Aedes aegypti 5575706 (L-lactate dehydrogenase) [Q16ND1]

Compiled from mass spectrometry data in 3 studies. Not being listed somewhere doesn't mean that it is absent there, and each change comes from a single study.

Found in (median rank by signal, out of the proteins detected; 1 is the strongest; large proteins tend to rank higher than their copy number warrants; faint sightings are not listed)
- Aag-2 cells (Aedes aegypti with Chikungunya virus) [no. 6 of 1300 (1 study)]
- Aag-2 cells [no. 12 of 1400 (1 study)]
- larva [no. 170 of 860 (1 study)]
- testis (Aedes aegypti with Wolbachia pipientis) [no. 920 of 2400 (1 study)]

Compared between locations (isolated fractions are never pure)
- Aedes aegypti; early embryo vs testis: quantified only in testis (n=3)